# Human MDA cancer cells: single-cell proteome after 24 h fixation at the highest fixative concentration versus fresh cells

Single human MDA cancer cells fixed for 24 hours at the highest fixative concentration tested (1) were compared with fresh, unfixed cells. Chemical fixation cross-links proteins, which can lower how much of each protein is digested into measurable peptides. The comparison shows which proteins are most affected by preservation.

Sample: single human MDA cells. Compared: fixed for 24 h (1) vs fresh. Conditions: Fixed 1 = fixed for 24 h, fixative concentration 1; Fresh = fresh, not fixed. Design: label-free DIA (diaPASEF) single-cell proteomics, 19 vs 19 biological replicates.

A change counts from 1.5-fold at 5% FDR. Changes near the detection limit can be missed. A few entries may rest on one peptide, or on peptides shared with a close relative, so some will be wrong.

Of 2140 proteins compared, 3 were higher and 76 lower in “Fixed 1” than in “Fresh”.

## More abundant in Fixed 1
EIF1B (Eukaryotic translation initiation factor 1b): 1.6x, 18/19 agree; TARS1 (Threonine--tRNA ligase 1, cytoplasmic): 1.5x, 19/19 agree; MARCKS (Myristoylated alanine-rich C-kinase substrate): 1.5x, 18/19 agree.

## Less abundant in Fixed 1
PTMA (Prothymosin alpha): 4x, 19/19 agree; HMOX1 (Heme oxygenase 1): 3.6x, 5/5 agree; H4C1 (Histone H4): 3.2x, 18/19 agree; H3C1/H3-4/H3C15 (Histone H3.1): 2.8x, 18/19 agree; H2AC11/H2AC7/H2AC12/… (Histone H2A type 1): 2.7x, 18/19 agree; KRT19 (Keratin, type I cytoskeletal 19): 2.6x, 14/16 agree; VAMP3 (Vesicle-associated membrane protein 3): 2.6x, 10/10 agree; H2BC12/H2BC12L (Histone H2B type 1-K): 2.6x, 18/19 agree; RMDN3 (Regulator of microtubule dynamics protein 3): 2.6x, 13/14 agree; DBI (Acyl-CoA-binding protein): 2.6x, 18/18 agree; H2BC21 (Histone H2B type 2-E): 2.4x, 18/19 agree; LLPH (Protein LLP homolog): 2.3x, 11/11 agree; ANXA5 (Annexin A5): 2.2x, 19/19 agree; PGAM1 (Phosphoglycerate mutase 1): 2.2x, 19/19 agree; LDHB (L-lactate dehydrogenase B chain): 2.1x, 19/19 agree; TMSB10 (Thymosin beta-10): 2.1x, 19/19 agree; PNP (Purine nucleoside phosphorylase): 2.1x, 19/19 agree; H2AC21 (Histone H2A type 2-B): 2x, 18/19 agree.
JPT1 (Jupiter microtubule associated homolog 1): 2x, 4/4 agree; COX5A (Cytochrome c oxidase subunit 5A, mitochondrial): 1.9x, 15/16 agree; DDX56 (Probable ATP-dependent RNA helicase DDX56): 1.9x, 11/11 agree; ERO1A (ERO1-like protein alpha): 1.8x, 11/11 agree; EXOC7 (Exocyst complex component 7): 1.8x, 13/14 agree; IDE (Insulin-degrading enzyme): 1.8x, 17/17 agree; SFN (14-3-3 protein sigma): 1.7x, 18/19 agree; NUDT5 (ADP-sugar pyrophosphatase): 1.7x, 17/18 agree; TMEM109 (Voltage-gated monoatomic cation channel TMEM109): 1.7x, 11/11 agree; HPRT1 (Hypoxanthine-guanine phosphoribosyltransferase): 1.7x, 18/18 agree; COPG2 (Coatomer subunit gamma-2): 1.7x, 18/18 agree; LDHA (L-lactate dehydrogenase A chain): 1.7x, 19/19 agree; RPLP2 (Large ribosomal subunit protein P2): 1.7x, 19/19 agree; MACROH2A2 (Core histone macro-H2A.2): 1.7x, 8/9 agree; PAFAH1B2 (Platelet-activating factor acetylhydrolase IB subunit alpha2): 1.7x, 18/18 agree; UBE2V2 (Ubiquitin-conjugating enzyme E2 variant 2): 1.6x, 10/10 agree; ANXA6 (Annexin A6): 1.6x, 18/18 agree; ABRACL (Costars family protein ABRACL): 1.6x, 18/19 agree.
ATP5MF (ATP synthase F(0) complex subunit f, mitochondrial): 1.6x, 17/18 agree; H2AC20/H2AC18 (Histone H2A type 2-C): 1.6x, 14/18 agree; RANBP2 (E3 SUMO-protein ligase RanBP2): 1.6x, 11/12 agree; EBNA1BP2 (Probable rRNA-processing protein EBP2): 1.6x, 11/11 agree; SPTLC1 (Serine palmitoyltransferase 1): 1.6x, 10/10 agree; GM2A (Ganglioside GM2 activator): 1.6x, 11/11 agree; ATP5F1D (ATP synthase F(1) complex subunit delta, mitochondrial): 1.6x, 18/19 agree; MGST3 (Glutathione S-transferase 3, mitochondrial): 1.6x, 16/17 agree; RPN1 (Dolichyl-diphosphooligosaccharide--protein glycosyltransferase subunit 1): 1.6x, 19/19 agree; TALDO1 (Transaldolase): 1.6x, 19/19 agree; ERH (Enhancer of rudimentary homolog): 1.6x, 19/19 agree; MUC5B (Mucin-5B): 1.6x, 8/8 agree; MTPN (Myotrophin): 1.6x, 9/9 agree; TBCA (Tubulin-specific chaperone A): 1.6x, 13/15 agree; CALU (Calumenin): 1.6x, 17/17 agree; LAMP1 (Lysosome-associated membrane glycoprotein 1): 1.6x, 14/16 agree; NPEPPS (Puromycin-sensitive aminopeptidase): 1.6x, 19/19 agree; ANP32B (Acidic leucine-rich nuclear phosphoprotein 32 family member B): 1.6x, 19/19 agree.
CALM1/CALM2/CALM3 (Calmodulin-1): 1.6x, 18/19 agree; COTL1 (Coactosin-like protein): 1.6x, 18/18 agree; FDPS (Farnesyl pyrophosphate synthase): 1.6x, 17/17 agree; PSMB5 (Proteasome subunit beta type-5): 1.5x, 18/18 agree; HP1BP3 (Heterochromatin protein 1-binding protein 3): 1.5x, 17/19 agree; CYB5R3 (NADH-cytochrome b5 reductase 3): 1.5x, 19/19 agree; GMPR2 (GMP reductase 2): 1.5x, 15/15 agree; MACROH2A1 (Core histone macro-H2A.1): 1.5x, 18/18 agree; HAL (Histidine ammonia-lyase): 1.5x, 14/16 agree; LMNB1 (Lamin-B1): 1.5x, 17/17 agree; PSMB6 (Proteasome subunit beta type-6): 1.5x, 19/19 agree; EIF6 (Eukaryotic translation initiation factor 6): 1.5x, 19/19 agree; PSMB4 (Proteasome subunit beta type-4): 1.5x, 18/19 agree; PSMB3 (Proteasome subunit beta type-3): 1.5x, 15/17 agree; GRB2 (Growth factor receptor-bound protein 2): 1.5x, 13/14 agree; FABP5 (Fatty acid-binding protein 5): 1.5x, 18/19 agree; STT3A (Dolichyl-diphosphooligosaccharide--protein glycosyltransferase subunit STT3A): 1.5x, 16/17 agree; PSMA4 (Proteasome subunit alpha type-4): 1.5x, 18/19 agree.
GNL3 (Guanine nucleotide-binding protein-like 3): 1.5x, 19/19 agree; P4HB (Protein disulfide-isomerase): 1.5x, 19/19 agree; CALR (Calreticulin): 1.5x, 19/19 agree; BPIFA1 (BPI fold-containing family A member 1): 1.5x, 17/17 agree.

Prothymosin alpha shows the largest loss, followed by heme oxygenase 1 and the core histones, consistent with heavy cross-linking of lysine-rich nuclear proteins. Several abundant cytosolic proteins such as thymosin beta-10, acyl-CoA-binding protein and lactate dehydrogenase B are also reduced. These reflect recovery after fixation rather than changes in expression.